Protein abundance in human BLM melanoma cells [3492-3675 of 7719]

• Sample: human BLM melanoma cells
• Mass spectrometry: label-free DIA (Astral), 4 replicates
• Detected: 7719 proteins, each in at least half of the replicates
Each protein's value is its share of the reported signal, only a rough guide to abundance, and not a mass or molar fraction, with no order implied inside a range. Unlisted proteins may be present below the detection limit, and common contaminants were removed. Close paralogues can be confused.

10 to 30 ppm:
Gene	Protein id
ACAD8	Q9UKU7
ACADSB	P45954
ACTL8	Q9H568
AFAP1	Q8N556
AGMAT	Q9BSE5
AGPAT5	Q9NUQ2
AKAP13	Q12802
ALDH16A1	Q8IZ83
ALG9	Q9H6U8
ANAPC1	Q9H1A4
ANKHD1	Q8IWZ3
ANKRD28	O15084
ANKRD50	Q9ULJ7
APOO	Q9BUR5
APP	P05067
ARHGAP29	Q52LW3
ASAP1	Q9ULH1
ASF1A	Q9Y294
ASF1B	Q9NVP2
ASPM	Q8IZT6
ATG12	O94817
ATP6V1F	Q16864
B3GALT6	Q96L58
BOLA3	Q53S33
BRAT1	Q6PJG6
BSDC1	Q9NW68
C2orf69	Q8N8R5
CAP2	P40123
CBX8	Q9HC52
CC2D1B	Q5T0F9
CCDC18	Q5T9S5
CCN1	O00622
CCNA2	P20248
CCNY	Q8ND76
CDC16	Q13042
CENPA	P49450
CEP55	Q53EZ4
CLCC1	Q96S66
CLCN7	P51798
COA6	Q5JTJ3
CPD	O75976
CRLF3	Q8IUI8
CTSL	P07711
CYBRD1	Q53TN4
DCAF11	Q8TEB1
DDX49	Q9Y6V7
DOHH	Q9BU89
DPH1	Q9BZG8
DUS3L	Q96G46
ECSIT	Q9BQ95
ELP4	Q96EB1
EPG5	Q9HCE0
EPHB2	P29323
ERI1	Q8IV48
ETNK1	Q9HBU6
EXOC2	Q96KP1
FAM118B	Q9BPY3
FAM241A	Q8N8J7
FDFT1	P37268
FDXR	P22570
GALNT2	Q10471
GCC2	Q8IWJ2
GEMIN2	O14893
GOPC	Q9HD26
GPR143	P51810
HAGH	Q16775
HARS2	P49590
HECTD1	Q9ULT8
HGH1	Q9BTY7
HINT2	Q9BX68
IFRD2	Q12894
ISCU	Q9H1K1
ISG20L2	Q9H9L3
ITSN2	Q9NZM3
KHDRBS3	O75525
LEMD3	Q9Y2U8
LNPEP	Q9UIQ6
LSM14B	Q9BX40
LSM3	P62310
LXN	Q9BS40
LYRM2	Q9NU23
MAP1S	Q66K74
MAP4K5	Q9Y4K4
MEN1	O00255
METTL13	Q8N6R0
METTL14	Q9HCE5
METTL2A/METTL2B	Q96IZ6
MICU1	Q9BPX6
MINDY3	Q9H8M7
MME	P08473
MMUT	P22033
MOB2	Q70IA6
MOCS2	O96007
MPC1	Q9Y5U8
MRPL32	Q9BYC8
MRPL34	Q9BQ48
MT-ATP8	P03928
MVK	Q03426
NCK1	P16333
NDUFB7	P17568
NEMP1	O14524
NFAT5	O94916
NFKBIB	Q15653
NHS	Q6T4R5
NUB1	Q9Y5A7
NUBP2	Q9Y5Y2
OARD1	Q9Y530
ORC5	O43913
OTUD4	Q01804
OTULIN	Q96BN8
P3H4	Q92791
PBXIP1	Q96AQ6
PIR	O00625
PITPNM1	O00562
PNKD	Q8N490
POLA1	P09884
POLE4	Q9NR33
PPFIBP1	Q86W92
PPIG	Q13427
PPM1B	O75688
PPOX	P50336
PPP2R2C	Q9Y2T4
PRRC2B	Q5JSZ5
PSMG3	Q9BT73
PTDSS2	Q9BVG9
PTGR3	Q8N4Q0
PTRH1	Q86Y79
PYROXD1	Q8WU10
QSER1	Q2KHR3
QTRT2	Q9H974
RABL3	Q5HYI8
RBMS2	Q15434
RIMOC1	A6NDU8
RING1	Q06587
RINT1	Q6NUQ1
RP2	O75695
RPAP3	Q9H6T3
RPP38	P78345
RSBN1L	Q6PCB5
SAMD4B	Q5PRF9
SARS2	Q9NP81
SEC11C	Q9BY50
SEC24A	O95486
SEC24D	O94855
SIPA1L1	O43166
SKA1	Q96BD8
SKIC3	Q6PGP7
SLC27A4	Q6P1M0
SLC35A4	L0R6Q1
SMC6	Q96SB8
SMG8	Q8ND04
SNX17	Q15036
SNX24	Q9Y343
SPAG7	O75391
SPECC1L	Q69YQ0
SREK1	Q8WXA9
SRXN1	Q9BYN0
STAMBP	O95630
STMN3	Q9NZ72
STX7	O15400
STX8	Q9UNK0
TAOK3	Q9H2K8
TBCC	Q15814
TFAP2C	Q92754
TIMM17B	O60830
TJAP1	Q5JTD0
TMEM205	Q6UW68
TMEM30A	Q9NV96
TNS3	Q68CZ2
TOP3A	Q13472
TOR1B	O14657
TRAPPC4	Q9Y296
TRIM33	Q9UPN9
TRMT5	Q32P41
TSPAN14	Q8NG11
TUSC2	O75896
UEVLD	Q8IX04
USP22	Q9UPT9
VIRMA	Q69YN4
VMA12	Q8N511
VPS33A	Q96AX1
YIPF3	Q9GZM5
ZNF574	Q6ZN55
ZNF598	Q86UK7